# Protein content of human SW1990 pancreatic cancer cells (1 to 250 of 7007)

SW1990 is a KRAS-mutant human pancreatic adenocarcinoma cell line originally derived from a spleen metastasis. Whole-cell lysates were pooled from cultures given DMSO or the ERK1/2 inhibitor SCH772984 for 1 h or 24 h, giving a picture of the line's protein make-up.

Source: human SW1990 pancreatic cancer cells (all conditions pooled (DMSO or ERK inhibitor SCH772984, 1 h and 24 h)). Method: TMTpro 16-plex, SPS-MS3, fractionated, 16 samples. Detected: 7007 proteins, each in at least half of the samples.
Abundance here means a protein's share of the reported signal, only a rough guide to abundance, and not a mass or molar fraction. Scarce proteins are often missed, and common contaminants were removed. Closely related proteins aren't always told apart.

gene	accession	protein_name	amount (%)
ACTB	P60709	Actin, cytoplasmic 1	1.5
AHNAK	Q09666	Neuroblast differentiation-associated protein AHNAK	1.4
FLNA	P21333	Filamin-A	1.3
TUBB4B	P68371	Tubulin beta-4B chain	1.2
PLEC	Q15149	Plectin	1.2
MYH9	P35579	Myosin-9	1.1
FLNB	O75369	Filamin-B	1
ACTN4	O43707	Alpha-actinin-4	1
GAPDH	P04406	Glyceraldehyde-3-phosphate dehydrogenase	0.97
PKM	P14618	Pyruvate kinase PKM	0.91
TUBA1C	Q9BQE3	Tubulin alpha-1C chain	0.9
KRT8	P05787	Keratin, type II cytoskeletal 8	0.79
HSP90AB1	P08238	Heat shock protein HSP 90-beta	0.78
EEF1A1/EEF1A1P5	P68104	Elongation factor 1-alpha 1	0.77
ENO1	P06733	Alpha-enolase	0.65
PFN1	P07737	Profilin-1	0.53
HSPA1B/HSPA1A	P0DMV9	Heat shock 70 kDa protein 1B	0.52
VIM	P08670	Vimentin	0.5
DYNC1H1	Q14204	Cytoplasmic dynein 1 heavy chain 1	0.44
LMNA	P02545	Prelamin-A/C	0.43
ANXA2/ANXA2P2	P07355	Annexin A2	0.43
CALR	P27797	Calreticulin	0.43
PRDX1	Q06830	Peroxiredoxin-1	0.43
EEF2	P13639	Elongation factor 2	0.41
TUBB	P07437	Tubulin beta chain	0.4
TPI1	P60174	Triosephosphate isomerase	0.39
HSPA8	P11142	Heat shock cognate 71 kDa protein	0.37
TGM2	P21980	Protein-glutamine gamma-glutamyltransferase 2	0.37
P4HB	P07237	Protein disulfide-isomerase	0.37
ALDOA	P04075	Fructose-bisphosphate aldolase A	0.37
NCL	P19338	Nucleolin	0.37
CFL1	P23528	Cofilin-1	0.35
NPM1	P06748	Nucleophosmin	0.35
KRT19	P08727	Keratin, type I cytoskeletal 19	0.34
H2BC21/H2BC3/H2BC17/…	Q16778	Histone H2B type 2-E	0.34
CLIC1	O00299	Chloride intracellular channel protein 1	0.34
HSPA5	P11021	Endoplasmic reticulum chaperone BiP	0.32
S100A4	P26447	Protein S100-A4	0.31
PPIA	P62937	Peptidyl-prolyl cis-trans isomerase A	0.31
HNRNPC	P07910	Heterogeneous nuclear ribonucleoproteins C1/C2	0.29
LGALS1	P09382	Galectin-1	0.29
ACTN1	P12814	Alpha-actinin-1	0.29
RPLP2	P05387	Large ribosomal subunit protein P2	0.28
PDIA4	P13667	Protein disulfide-isomerase A4	0.28
RPLP0/RPLP0P6	P05388	Large ribosomal subunit protein uL10	0.27
ANXA5	P08758	Annexin A5	0.27
LDHA	P00338	L-lactate dehydrogenase A chain	0.27
H4C1	P62805	Histone H4	0.27
HSPD1	P10809	60 kDa heat shock protein, mitochondrial	0.27
CLTC	Q00610	Clathrin heavy chain 1	0.27
HSP90B1	P14625	Endoplasmin	0.26
TXN	P10599	Thioredoxin	0.26
MTHFD1	P11586	C-1-tetrahydrofolate synthase, cytoplasmic	0.26
EEF1B2	P24534	Elongation factor 1-beta	0.25
HSP90AA1	P07900	Heat shock protein HSP 90-alpha	0.25
RPS27A	P62979	Ubiquitin-ribosomal protein eS31 fusion protein	0.25
PDIA6	Q15084	Protein disulfide-isomerase A6	0.24
SOD1	P00441	Superoxide dismutase [Cu-Zn]	0.24
SPTAN1	Q13813	Spectrin alpha chain, non-erythrocytic 1	0.24
PGK1	P00558	Phosphoglycerate kinase 1	0.23
PRDX5	P30044	Peroxiredoxin-5, mitochondrial	0.23
EZR	P15311	Ezrin	0.23
YWHAZ	P63104	14-3-3 protein zeta/delta	0.23
CANX	P27824	Calnexin	0.23
VCP	P55072	Transitional endoplasmic reticulum ATPase	0.22
PRKDC	P78527	DNA-dependent protein kinase catalytic subunit	0.22
PDIA3	P30101	Protein disulfide-isomerase A3	0.21
HNRNPU	Q00839	Heterogeneous nuclear ribonucleoprotein U	0.21
S100A6	P06703	Protein S100-A6	0.21
XRCC6	P12956	X-ray repair cross-complementing protein 6	0.21
KRT7	P08729	Keratin, type II cytoskeletal 7	0.21
GSTP1	P09211	Glutathione S-transferase P	0.21
AHNAK2	Q8IVF2	Protein AHNAK2	0.21
SPTBN1	Q01082	Spectrin beta chain, non-erythrocytic 1	0.21
IQGAP1	P46940	Ras GTPase-activating-like protein IQGAP1	0.21
TLN1	Q9Y490	Talin-1	0.2
MDH2	P40926	Malate dehydrogenase, mitochondrial	0.2
MSN	P26038	Moesin	0.2
KRT18	P05783	Keratin, type I cytoskeletal 18	0.2
CCT8	P50990	T-complex protein 1 subunit theta	0.19
H2AX/H2AC1	P16104	Histone H2AX	0.19
VCL	P18206	Vinculin	0.18
FASN	P49327	Fatty acid synthase	0.18
ANXA3	P12429	Annexin A3	0.18
ARHGDIA	P52565	Rho GDP-dissociation inhibitor 1	0.17
UBA1	P22314	Ubiquitin-like modifier-activating enzyme 1	0.17
STIP1	P31948	Stress-induced-phosphoprotein 1	0.17
ANXA1	P04083	Annexin A1	0.17
GDI2	P50395	Rab GDP dissociation inhibitor beta	0.17
LRPPRC	P42704	Leucine-rich PPR motif-containing protein, mitochondrial	0.17
IPO5	O00410	Importin-5	0.17
TMSB10	P63313	Thymosin beta-10	0.17
GPI	P06744	Glucose-6-phosphate isomerase	0.17
CAP1	Q01518	Adenylyl cyclase-associated protein 1	0.16
ATP5F1B	P06576	ATP synthase F(1) complex subunit beta, mitochondrial	0.16
TPM2	P07951	Tropomyosin beta chain	0.16
TAGLN2	P37802	Transgelin-2	0.16
PPIB	P23284	Peptidyl-prolyl cis-trans isomerase B	0.16
MYOF	Q9NZM1	Myoferlin	0.16
RPL10A	P62906	Large ribosomal subunit protein uL1	0.16
PRDX6	P30041	Peroxiredoxin-6	0.16
RPL4	P36578	Large ribosomal subunit protein uL4	0.16
RPS3	P23396	Small ribosomal subunit protein uS3	0.16
IMPDH2	P12268	Inosine-5'-monophosphate dehydrogenase 2	0.15
PABPC1/PABPC3	P11940	Polyadenylate-binding protein 1	0.15
RPSA/RPSA2	P08865	Small ribosomal subunit protein uS2	0.15
ATIC	P31939	Bifunctional purine biosynthesis protein ATIC	0.15
PCBP1	Q15365	Poly(rC)-binding protein 1	0.15
RAN	P62826	GTP-binding nuclear protein Ran	0.15
TPT1	P13693	Translationally-controlled tumor protein	0.14
PGAM1	P18669	Phosphoglycerate mutase 1	0.14
TKT	P29401	Transketolase	0.14
MVP	Q14764	Major vault protein	0.14
CYCS	P99999	Cytochrome c	0.14
PCBP2	Q15366	Poly(rC)-binding protein 2	0.14
PA2G4	Q9UQ80	Proliferation-associated protein 2G4	0.14
H2AC14/H2AC12/H2AJ/…	Q99878	Histone H2A type 1-J	0.14
ACTA1/ACTC1/ACTG2/…	P68133	Actin, alpha skeletal muscle	0.14
RANBP1	P43487	Ran-specific GTPase-activating protein	0.14
PSME1	Q06323	Proteasome activator complex subunit 1	0.14
MYL12A/MYL12B	P19105	Myosin regulatory light chain 12A	0.14
ITGB4	P16144	Integrin beta-4	0.13
FLNC	Q14315	Filamin-C	0.13
SYNCRIP	O60506	Heterogeneous nuclear ribonucleoprotein Q	0.13
RPLP1	P05386	Large ribosomal subunit protein P1	0.13
PLS3	P13797	Plastin-3	0.13
G6PD	P11413	Glucose-6-phosphate 1-dehydrogenase	0.13
HSPA4	P34932	Heat shock 70 kDa protein 4	0.13
TPM3	P06753	Tropomyosin alpha-3 chain	0.13
WARS1	P23381	Tryptophan--tRNA ligase, cytoplasmic	0.13
HNRNPD	Q14103	Heterogeneous nuclear ribonucleoprotein D0	0.13
GOT2	P00505	Aspartate aminotransferase, mitochondrial	0.13
PRKCSH	P14314	Glucosidase 2 subunit beta	0.13
NACA	E9PAV3	Nascent polypeptide-associated complex subunit alpha, muscle-specific form	0.13
VDAC1	P21796	Non-selective voltage-gated ion channel VDAC1	0.13
RARS1	P54136	Arginine--tRNA ligase, cytoplasmic	0.12
CCT3	P49368	T-complex protein 1 subunit gamma	0.12
HSPH1	Q92598	Heat shock protein 105 kDa	0.12
CSE1L	P55060	Exportin-2	0.12
KPNB1	Q14974	Importin subunit beta-1	0.12
HSPA9	P38646	Stress-70 protein, mitochondrial	0.12
HSP90AB4P	Q58FF6	Putative heat shock protein HSP 90-beta 4	0.12
PPA1	Q15181	Inorganic pyrophosphatase	0.12
HNRNPA2B1	P22626	Heterogeneous nuclear ribonucleoproteins A2/B1	0.12
RPN1	P04843	Dolichyl-diphosphooligosaccharide--protein glycosyltransferase subunit 1	0.12
STAT1	P42224	Signal transducer and activator of transcription 1-alpha/beta	0.12
SLC25A6	P12236	ADP/ATP translocase 3	0.12
PRDX2	P32119	Peroxiredoxin-2	0.12
SFN	P31947	14-3-3 protein sigma	0.12
RPL5	P46777	Large ribosomal subunit protein uL18	0.12
CDC37	Q16543	Hsp90 co-chaperone Cdc37	0.12
GART	P22102	Trifunctional purine biosynthetic protein adenosine-3	0.12
EEF1D	P29692	Elongation factor 1-delta	0.11
RACK1	P63244	Small ribosomal subunit protein RACK1	0.11
PFKP	Q01813	ATP-dependent 6-phosphofructokinase, platelet type	0.11
HNRNPR	O43390	Heterogeneous nuclear ribonucleoprotein R	0.11
ATP1A1	P05023	Sodium/potassium-transporting ATPase subunit alpha-1	0.11
EEF1G	P26641	Elongation factor 1-gamma	0.11
XRCC5	P13010	X-ray repair cross-complementing protein 5	0.11
AARS1	P49588	Alanine--tRNA ligase, cytoplasmic	0.11
LMNB1	P20700	Lamin-B1	0.11
HNRNPH1	P31943	Heterogeneous nuclear ribonucleoprotein H	0.11
RPL18	Q07020	Large ribosomal subunit protein eL18	0.11
ALDH1A3	P47895	Retinaldehyde dehydrogenase 3	0.11
EPRS1	P07814	Bifunctional glutamate/proline--tRNA ligase	0.11
HNRNPM	P52272	Heterogeneous nuclear ribonucleoprotein M	0.11
RRBP1	Q9P2E9	Ribosome-binding protein 1	0.11
NAP1L1	P55209	Nucleosome assembly protein 1-like 1	0.1
DHX9	Q08211	ATP-dependent RNA helicase A	0.1
ACLY	P53396	ATP-citrate synthase	0.1
FSCN1	Q16658	Fascin	0.1
PPP2R1A	P30153	Serine/threonine-protein phosphatase 2A 65 kDa regulatory subunit A alpha isoform	0.1
SND1	Q7KZF4	Staphylococcal nuclease domain-containing protein 1	0.1
SNRNP200	O75643	U5 small nuclear ribonucleoprotein 200 kDa helicase	0.1
MAP4	P27816	Microtubule-associated protein 4	0.1
STMN1	P16949	Stathmin	0.1
HNRNPK	P61978	Heterogeneous nuclear ribonucleoprotein K	0.1
RPL23	P62829	Large ribosomal subunit protein uL14	0.099
DDX39B	Q13838	Spliceosome RNA helicase DDX39B	0.099
PRPF8	Q6P2Q9	Pre-mRNA-processing-splicing factor 8	0.099
KIF5B	P33176	Kinesin-1 heavy chain	0.099
YWHAE	P62258	14-3-3 protein epsilon	0.098
HYOU1	Q9Y4L1	Hypoxia up-regulated protein 1	0.098
PHGDH	O43175	D-3-phosphoglycerate dehydrogenase	0.097
HDLBP	Q00341	Vigilin	0.097
ST13/ST13P5/ST13P4	P50502	Hsc70-interacting protein	0.097
PYGB	P11216	Glycogen phosphorylase, brain form	0.097
GCN1	Q92616	Stalled ribosome sensor GCN1	0.097
SERPINH1	P50454	Serpin H1	0.097
COPA	P53621	Coatomer subunit alpha	0.096
RHOA	P61586	Transforming protein RhoA	0.095
NUDC	Q9Y266	Nuclear migration protein nudC	0.095
NUMA1	Q14980	Nuclear mitotic apparatus protein 1	0.095
HADHA	P40939	Trifunctional enzyme subunit alpha, mitochondrial	0.095
PPL	O60437	Periplakin	0.094
GANAB	Q14697	Neutral alpha-glucosidase AB	0.093
MYO1C	O00159	Unconventional myosin-Ic	0.093
RBMX	P38159	RNA-binding motif protein, X chromosome	0.093
CCT6A	P40227	T-complex protein 1 subunit zeta	0.093
PTBP1	P26599	Polypyrimidine tract-binding protein 1	0.092
TARS1	P26639	Threonine--tRNA ligase 1, cytoplasmic	0.092
DST	Q03001	Dystonin	0.091
CCT5	P48643	T-complex protein 1 subunit epsilon	0.091
VARS1	P26640	Valine--tRNA ligase	0.091
RPS8	P62241	Small ribosomal subunit protein eS8	0.09
CALU	O43852	Calumenin	0.089
NQO1	P15559	NAD(P)H dehydrogenase [quinone] 1	0.088
MATR3	P43243	Matrin-3	0.088
RPS6	P62753	Small ribosomal subunit protein eS6	0.088
RPS2	P15880	Small ribosomal subunit protein uS5	0.087
TAGLN	Q01995	Transgelin	0.087
EIF4A1	P60842	Eukaryotic initiation factor 4A-I	0.087
WDR1	O75083	WD repeat-containing protein 1	0.087
RAB7A	P51149	Ras-related protein Rab-7a	0.087
AHCY	P23526	Adenosylhomocysteinase	0.087
CAVIN1	Q6NZI2	Caveolae-associated protein 1	0.086
H2BC4/H2BC14/H2BC15/…	P62807	Histone H2B type 1-C/E/F/G/I	0.086
TRIM28	Q13263	Transcription intermediary factor 1-beta	0.086
COPB1	P53618	Coatomer subunit beta	0.085
EIF5	P55010	Eukaryotic translation initiation factor 5	0.085
HNRNPA0	Q13151	Heterogeneous nuclear ribonucleoprotein A0	0.084
ANXA8	P13928	Annexin A8	0.084
EHD1	Q9H4M9	EH domain-containing protein 1	0.084
FKBP4	Q02790	Peptidyl-prolyl cis-trans isomerase FKBP4	0.083
NME2	P22392	Nucleoside diphosphate kinase B	0.082
NONO	Q15233	Non-POU domain-containing octamer-binding protein	0.082
MX1	P20591	Interferon-induced GTP-binding protein Mx1	0.082
GARS1	P41250	Glycine--tRNA ligase	0.081
HNRNPDL	O14979	Heterogeneous nuclear ribonucleoprotein D-like	0.081
PNP	P00491	Purine nucleoside phosphorylase	0.081
TRAP1	Q12931	Heat shock protein 75 kDa, mitochondrial	0.08
ACADVL	P49748	Very long-chain specific acyl-CoA dehydrogenase, mitochondrial	0.08
DPYSL2	Q16555	Dihydropyrimidinase-related protein 2	0.08
RUVBL1	Q9Y265	RuvB-like 1	0.08
G3BP1	Q13283	Ras GTPase-activating protein-binding protein 1	0.079
DSP	P15924	Desmoplakin	0.079
HSPB1	P04792	Heat shock protein beta-1	0.079
PARK7	Q99497	Parkinson disease protein 7	0.079
CAND1	Q86VP6	Cullin-associated NEDD8-dissociated protein 1	0.078
RUVBL2	Q9Y230	RuvB-like 2	0.077
EIF4G1	Q04637	Eukaryotic translation initiation factor 4 gamma 1	0.077
SRSF1	Q07955	Serine/arginine-rich splicing factor 1	0.076
BCAP31	P51572	B-cell receptor-associated protein 31	0.076
EIF2S3/EIF2S3B	P41091	Eukaryotic translation initiation factor 2 subunit 3	0.076
TPR	P12270	Nucleoprotein TPR	0.076
DDX5	P17844	Probable ATP-dependent RNA helicase DDX5	0.075
DDX21	Q9NR30	Nucleolar RNA helicase 2	0.075
XPO1	O14980	Exportin-1	0.075
RPL23A	P62750	Large ribosomal subunit protein uL23	0.075
PYGL	P06737	Glycogen phosphorylase, liver form	0.075

Large cytoskeletal and adhesion proteins such as AHNAK, filamins A and B, plectin and non-muscle myosin-9 rank near the top. Transglutaminase 2 and galectin-1 are also prominent, alongside keratins 8 and 19. Values are each protein's share of the total measured signal, not absolute amounts.